Protein content of untreated human HepG2 hepatoma cells in standard medium [1-249 of 4995]

HepG2 is a human hepatoma cell line that keeps several liver-like metabolic features and is widely used as a hepatocyte model. Whole-cell lysates of HepG2 cells grown in ordinary culture medium were digested and analysed by label-free mass spectrometry. These untreated cells were the baseline in a study of cyanide made inside cells from glycine, which can attach to protein cysteines.

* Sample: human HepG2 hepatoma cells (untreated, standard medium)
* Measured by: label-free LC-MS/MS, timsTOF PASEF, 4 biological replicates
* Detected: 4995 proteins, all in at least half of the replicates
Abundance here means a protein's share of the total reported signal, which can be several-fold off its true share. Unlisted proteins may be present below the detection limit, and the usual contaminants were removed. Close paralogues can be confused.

1. GAPDH Glyceraldehyde-3-phosphate dehydrogenase [1.3%]
2. HSPD1 60 kDa heat shock protein, mitochondrial [1.2%]
3. HSPA5 Endoplasmic reticulum chaperone BiP [1.1%]
4. HSP90AB1 Heat shock protein HSP 90-beta [0.8%]
5. TUBB Tubulin beta chain [0.75%]
6. ALDOA Fructose-bisphosphate aldolase A [0.73%]
7. HSPE1 10 kDa heat shock protein, mitochondrial [0.69%]
8. NCL Nucleolin [0.65%]
9. HSPA8 Heat shock cognate 71 kDa protein [0.64%]
10. NPM1 Nucleophosmin [0.63%]
11. P4HB Protein disulfide-isomerase [0.59%]
12. PPIA Peptidyl-prolyl cis-trans isomerase A [0.56%]
13. DHRS2 Dehydrogenase/reductase SDR family member 2, mitochondrial [0.55%]
14. HNRNPA1 Heterogeneous nuclear ribonucleoprotein A1 [0.54%]
15. HSP90AA1 Heat shock protein HSP 90-alpha [0.53%]
16. PFN1 Profilin-1 [0.5%]
17. ENO1 Alpha-enolase [0.5%]
18. PGK1 Phosphoglycerate kinase 1 [0.45%]
19. PKM Pyruvate kinase PKM [0.45%]
20. PDIA3 Protein disulfide-isomerase A3 [0.44%]
21. CALR Calreticulin [0.44%]
22. EEF2 Elongation factor 2 [0.43%]
23. PEBP1 Phosphatidylethanolamine-binding protein 1 [0.42%]
24. HNRNPK Heterogeneous nuclear ribonucleoprotein K [0.4%]
25. PRDX1 Peroxiredoxin-1 [0.38%]
26. ATP5F1B ATP synthase F(1) complex subunit beta, mitochondrial [0.38%]
27. HSP90B1 Endoplasmin [0.38%]
28. CFL1 Cofilin-1 [0.37%]
29. HNRNPA2B1 Heterogeneous nuclear ribonucleoproteins A2/B1 [0.36%]
30. TKT Transketolase [0.34%]
31. CLIC1 Chloride intracellular channel protein 1 [0.33%]
32. RPLP2 Large ribosomal subunit protein P2 [0.32%]
33. RPSA Small ribosomal subunit protein uS2 [0.32%]
34. RPS12 Small ribosomal subunit protein eS12 [0.32%]
35. LDHA L-lactate dehydrogenase A chain [0.31%]
36. FABP1 Fatty acid-binding protein, liver [0.3%]
37. PRDX6 Peroxiredoxin-6 [0.3%]
38. UGDH UDP-glucose 6-dehydrogenase [0.28%]
39. RPS5 Small ribosomal subunit protein uS7 [0.28%]
40. AKR1C1 Aldo-keto reductase family 1 member C1 [0.27%]
41. NQO1 NAD(P)H dehydrogenase [quinone] 1 [0.27%]
42. ALDH1A1 Aldehyde dehydrogenase 1A1 [0.27%]
43. PDIA6 Protein disulfide-isomerase A6 [0.26%]
44. C1QBP Complement component 1 Q subcomponent-binding protein, mitochondrial [0.26%]
45. PSME2 Proteasome activator complex subunit 2 [0.25%]
46. CANX Calnexin [0.25%]
47. HSPA9 Stress-70 protein, mitochondrial [0.25%]
48. MDH2 Malate dehydrogenase, mitochondrial [0.25%]
49. IDH1 Isocitrate dehydrogenase [NADP] cytoplasmic [0.25%]
50. PCNA Proliferating cell nuclear antigen [0.25%]
51. SORL1 Sortilin-related receptor [0.24%]
52. CCS Copper chaperone for superoxide dismutase [0.23%]
53. YWHAE 14-3-3 protein epsilon [0.23%]
54. EIF5A Eukaryotic translation initiation factor 5A-1 [0.23%]
55. PDIA4 Protein disulfide-isomerase A4 [0.23%]
56. VCP Transitional endoplasmic reticulum ATPase [0.23%]
57. PCBP1 Poly(rC)-binding protein 1 [0.23%]
58. DPF1 Zinc finger protein neuro-d4 [0.22%]
59. ACTN4 Alpha-actinin-4 [0.22%]
60. GLUD1 Glutamate dehydrogenase 1, mitochondrial [0.22%]
61. HMGB1 High mobility group protein B1 [0.22%]
62. HSPA1A Heat shock 70 kDa protein 1A [0.22%]
63. ACO2 Aconitate hydratase, mitochondrial [0.21%]
64. HNRNPD Heterogeneous nuclear ribonucleoprotein D0 [0.21%]
65. MDH1 Malate dehydrogenase, cytoplasmic [0.21%]
66. PTBP1 Polypyrimidine tract-binding protein 1 [0.21%]
67. RAN GTP-binding nuclear protein Ran [0.2%]
68. TXN Thioredoxin [0.2%]
69. GET3 ATPase GET3 [0.2%]
70. EEF1G Elongation factor 1-gamma [0.2%]
71. FASN Fatty acid synthase [0.2%]
72. NME2 Nucleoside diphosphate kinase B [0.2%]
73. RPL5 Large ribosomal subunit protein uL18 [0.2%]
74. PRDX2 Peroxiredoxin-2 [0.2%]
75. CLASP2 CLIP-associating protein 2 [0.2%]
76. RPS8 Small ribosomal subunit protein eS8 [0.2%]
77. KRT8 Keratin, type II cytoskeletal 8 [0.2%]
78. YWHAZ 14-3-3 protein zeta/delta [0.2%]
79. ACTB Actin, cytoplasmic 1 [0.2%]
80. PARK7 Parkinson disease protein 7 [0.19%]
81. HNRNPA3 Heterogeneous nuclear ribonucleoprotein A3 [0.19%]
82. RPL7A Large ribosomal subunit protein eL8 [0.19%]
83. AKR1C2 Aldo-keto reductase family 1 member C2 [0.19%]
84. RPS3 Small ribosomal subunit protein uS3 [0.19%]
85. ATP5F1A ATP synthase F(1) complex subunit alpha, mitochondrial [0.19%]
86. TXNDC5 Thioredoxin domain-containing protein 5 [0.18%]
87. NME1 Nucleoside diphosphate kinase A [0.18%]
88. GPI Glucose-6-phosphate isomerase [0.18%]
89. LGALS1 Galectin-1 [0.18%]
90. ERH Enhancer of rudimentary homolog [0.18%]
91. XRCC5 X-ray repair cross-complementing protein 5 [0.18%]
92. HNRNPU Heterogeneous nuclear ribonucleoprotein U [0.18%]
93. RPS7 Small ribosomal subunit protein eS7 [0.17%]
94. RPS3A Small ribosomal subunit protein eS1 [0.17%]
95. RPL4 Large ribosomal subunit protein uL4 [0.17%]
96. RPS27A Ubiquitin-ribosomal protein eS31 fusion protein [0.17%]
97. CCT2 T-complex protein 1 subunit beta [0.17%]
98. HNRNPC Heterogeneous nuclear ribonucleoproteins C1/C2 [0.16%]
99. ACTG1 Actin, cytoplasmic 2 [0.16%]
100. RPS17 Small ribosomal subunit protein eS17 [0.16%]
101. RPLP0 Large ribosomal subunit protein uL10 [0.16%]
102. ERP29 Endoplasmic reticulum resident protein 29 [0.16%]
103. PSME1 Proteasome activator complex subunit 1 [0.16%]
104. RPS10 Small ribosomal subunit protein eS10 [0.16%]
105. ATIC Bifunctional purine biosynthesis protein ATIC [0.16%]
106. EEF1B2 Elongation factor 1-beta [0.16%]
107. ANXA5 Annexin A5 [0.16%]
108. EEF1D Elongation factor 1-delta [0.16%]
109. KRT18 Keratin, type I cytoskeletal 18 [0.15%]
110. TUBA1C Tubulin alpha-1C chain [0.15%]
111. MIF Macrophage migration inhibitory factor [0.15%]
112. G3BP1 Ras GTPase-activating protein-binding protein 1 [0.15%]
113. STIP1 Stress-induced-phosphoprotein 1 [0.15%]
114. RPL10A Large ribosomal subunit protein uL1 [0.15%]
115. ARHGDIA Rho GDP-dissociation inhibitor 1 [0.15%]
116. CYB5R3 NADH-cytochrome b5 reductase 3 [0.15%]
117. CCT5 T-complex protein 1 subunit epsilon [0.15%]
118. YWHAB 14-3-3 protein beta/alpha [0.15%]
119. RPS19 Small ribosomal subunit protein eS19 [0.15%]
120. RPL7 Large ribosomal subunit protein uL30 [0.14%]
121. RPL15 Large ribosomal subunit protein eL15 [0.14%]
122. RPL12 Large ribosomal subunit protein uL11 [0.14%]
123. ALDOC Fructose-bisphosphate aldolase C [0.14%]
124. AHCY Adenosylhomocysteinase [0.14%]
125. RPS2 Small ribosomal subunit protein uS5 [0.14%]
126. NACA Nascent polypeptide-associated complex subunit alpha, muscle-specific form [0.14%]
127. SBDS Ribosome maturation protein SBDS [0.14%]
128. NUDC Nuclear migration protein nudC [0.14%]
129. RACK1 Small ribosomal subunit protein RACK1 [0.14%]
130. RPS15 Small ribosomal subunit protein uS19 [0.14%]
131. RPL23 Large ribosomal subunit protein uL14 [0.14%]
132. PA2G4 Proliferation-associated protein 2G4 [0.14%]
133. HINT1 Adenosine 5'-monophosphoramidase HINT1 [0.14%]
134. XRCC6 X-ray repair cross-complementing protein 6 [0.14%]
135. HNRNPH1 Heterogeneous nuclear ribonucleoprotein H [0.14%]
136. PRDX3 Thioredoxin-dependent peroxide reductase, mitochondrial [0.13%]
137. CCDC51 Mitochondrial potassium channel [0.13%]
138. TCP1 T-complex protein 1 subunit alpha [0.13%]
139. GDI2 Rab GDP dissociation inhibitor beta [0.13%]
140. SSB Lupus La protein [0.13%]
141. RPS16 Small ribosomal subunit protein uS9 [0.13%]
142. GOT1 Aspartate aminotransferase, cytoplasmic [0.13%]
143. TUFM Elongation factor Tu, mitochondrial [0.13%]
144. VDAC1 Non-selective voltage-gated ion channel VDAC1 [0.13%]
145. CAP1 Adenylyl cyclase-associated protein 1 [0.13%]
146. RPL27 Large ribosomal subunit protein eL27 [0.13%]
147. CCT7 T-complex protein 1 subunit eta [0.13%]
148. IGF2BP1 Insulin-like growth factor 2 mRNA-binding protein 1 [0.13%]
149. ECHS1 Enoyl-CoA hydratase, mitochondrial [0.12%]
150. AKR1C3 Aldo-keto reductase family 1 member C3 [0.12%]
151. RPL30 Large ribosomal subunit protein eL30 [0.12%]
152. TPT1 Translationally-controlled tumor protein [0.12%]
153. RANBP1 Ran-specific GTPase-activating protein [0.12%]
154. PGAM1 Phosphoglycerate mutase 1 [0.12%]
155. PDLIM1 PDZ and LIM domain protein 1 [0.12%]
156. CCT6A T-complex protein 1 subunit zeta [0.12%]
157. VIL1 Villin-1 [0.12%]
158. HNRNPF Heterogeneous nuclear ribonucleoprotein F [0.12%]
159. BTF3 Transcription factor BTF3 [0.12%]
160. RPL22 Large ribosomal subunit protein eL22 [0.12%]
161. HYOU1 Hypoxia up-regulated protein 1 [0.12%]
162. FLNB Filamin-B [0.12%]
163. SERBP1 SERPINE1 mRNA-binding protein 1 [0.11%]
164. FLNA Filamin-A [0.11%]
165. CCT8 T-complex protein 1 subunit theta [0.11%]
166. KRT19 Keratin, type I cytoskeletal 19 [0.11%]
167. RPL18 Large ribosomal subunit protein eL18 [0.11%]
168. CCT4 T-complex protein 1 subunit delta [0.11%]
169. EIF4A1 Eukaryotic initiation factor 4A-I [0.11%]
170. RPL3 Large ribosomal subunit protein uL3 [0.11%]
171. HDLBP Vigilin [0.11%]
172. PSAT1 Phosphoserine aminotransferase [0.11%]
173. RPS21 Small ribosomal subunit protein eS21 [0.11%]
174. PAICS Bifunctional phosphoribosylaminoimidazole carboxylase/phosphoribosylaminoimidazole succinocarboxamide synthetase [0.11%]
175. RPL38 Large ribosomal subunit protein eL38 [0.11%]
176. ATP5PD ATP synthase peripheral stalk subunit d, mitochondrial [0.11%]
177. LRRC59 Leucine-rich repeat-containing protein 59 [0.11%]
178. PEG10 Retrotransposon-derived protein PEG10 [0.11%]
179. RPL17 Large ribosomal subunit protein uL22 [0.11%]
180. NHERF1 Na(+)/H(+) exchange regulatory cofactor NHE-RF1 [0.11%]
181. AGMAT Guanidino acid hydrolase, mitochondrial [0.11%]
182. PGD 6-phosphogluconate dehydrogenase, decarboxylating [0.11%]
183. UBA1 Ubiquitin-like modifier-activating enzyme 1 [0.11%]
184. GOT2 Aspartate aminotransferase, mitochondrial [0.11%]
185. RPLP1 Large ribosomal subunit protein P1 [0.1%]
186. RPS11 Small ribosomal subunit protein uS17 [0.1%]
187. YWHAQ 14-3-3 protein theta [0.1%]
188. HNRNPM Heterogeneous nuclear ribonucleoprotein M [0.1%]
189. TRIM28 Transcription intermediary factor 1-beta [0.1%]
190. CSE1L Exportin-2 [0.1%]
191. RPS20 Small ribosomal subunit protein uS10 [0.1%]
192. CCT3 T-complex protein 1 subunit gamma [0.1%]
193. CTSD Cathepsin D [0.1%]
194. LRPPRC Leucine-rich PPR motif-containing protein, mitochondrial [0.1%]
195. RPS18 Small ribosomal subunit protein uS13 [0.1%]
196. MAPRE1 Microtubule-associated protein RP/EB family member 1 [0.1%]
197. APRT Adenine phosphoribosyltransferase [0.1%]
198. OLA1 Obg-like ATPase 1 [0.1%]
199. GSTO1 Glutathione S-transferase omega-1 [0.1%]
200. ANXA4 Annexin A4 [0.1%]
201. SLC3A2 Amino acid transporter heavy chain SLC3A2 [0.1%]
202. RPL21 Large ribosomal subunit protein eL21 [0.099%]
203. RPS15A Small ribosomal subunit protein uS8 [0.099%]
204. PTGES3 Prostaglandin E synthase 3 [0.099%]
205. HSPA4 Heat shock 70 kDa protein 4 [0.099%]
206. ASGR1 Asialoglycoprotein receptor 1 [0.097%]
207. RRBP1 Ribosome-binding protein 1 [0.096%]
208. EIF4H Eukaryotic translation initiation factor 4H [0.096%]
209. PCBP2 Poly(rC)-binding protein 2 [0.096%]
210. FUS RNA-binding protein FUS [0.096%]
211. SFPQ Splicing factor, proline- and glutamine-rich [0.096%]
212. PHGDH D-3-phosphoglycerate dehydrogenase [0.096%]
213. NASP Nuclear autoantigenic sperm protein [0.096%]
214. SET Protein SET [0.096%]
215. ST13 Hsc70-interacting protein [0.095%]
216. SERPINH1 Serpin H1 [0.095%]
217. CBX3 Chromobox protein homolog 3 [0.094%]
218. EML4 Echinoderm microtubule-associated protein-like 4 [0.093%]
219. VDAC2 Non-selective voltage-gated ion channel VDAC2 [0.093%]
220. RPL11 Large ribosomal subunit protein uL5 [0.093%]
221. GRPEL1 GrpE protein homolog 1, mitochondrial [0.093%]
222. YWHAG 14-3-3 protein gamma [0.092%]
223. ACTN1 Alpha-actinin-1 [0.092%]
224. ACAT2 Acetyl-CoA acetyltransferase, cytosolic [0.091%]
225. CPNE1 Copine-1 [0.091%]
226. DPYSL2 Dihydropyrimidinase-related protein 2 [0.091%]
227. NAP1L1 Nucleosome assembly protein 1-like 1 [0.091%]
228. SNRPD1 Small nuclear ribonucleoprotein Sm D1 [0.091%]
229. ZC3H14 Zinc finger CCCH domain-containing protein 14 [0.091%]
230. PLIN3 Perilipin-3 [0.09%]
231. GSR Glutathione reductase, mitochondrial [0.09%]
232. EIF6 Eukaryotic translation initiation factor 6 [0.09%]
233. NONO Non-POU domain-containing octamer-binding protein [0.09%]
234. MATR3 Matrin-3 [0.089%]
235. PSMA5 Proteasome subunit alpha type-5 [0.089%]
236. TALDO1 Transaldolase [0.089%]
237. HNRNPL Heterogeneous nuclear ribonucleoprotein L [0.089%]
238. RPS4X Small ribosomal subunit protein eS4, X isoform [0.089%]
239. RPL13 Large ribosomal subunit protein eL13 [0.088%]
240. AK2 Adenylate kinase 2, mitochondrial [0.088%]
241. SRSF2 Serine/arginine-rich splicing factor 2 [0.088%]
242. RPL23A Large ribosomal subunit protein uL23 [0.087%]
243. UAP1 UDP-N-acetylhexosamine pyrophosphorylase [0.087%]
244. ILF2 Interleukin enhancer-binding factor 2 [0.087%]
245. PPA1 Inorganic pyrophosphatase [0.087%]
246. SRSF1 Serine/arginine-rich splicing factor 1 [0.087%]
247. HNRNPR Heterogeneous nuclear ribonucleoprotein R [0.087%]
248. ATP1A1 Sodium/potassium-transporting ATPase subunit alpha-1 [0.086%]
249. PRKCSH Glucosidase 2 subunit beta [0.086%]

Glycolytic enzymes (GAPDH, ALDOA, ENO1, PGK1, PKM), cytosolic and mitochondrial chaperones (HSPD1, HSPE1, HSP90AB1) and ER folding proteins (BiP, P4HB, PDIA3, calreticulin) lead the list, as expected for a fast-growing cultured line. Hepatic features show up in liver fatty acid-binding protein (FABP1) and the detoxifying enzymes AKR1C1, NQO1 and ALDH1A1. The mitochondrial reductase DHRS2 also ranks unusually high.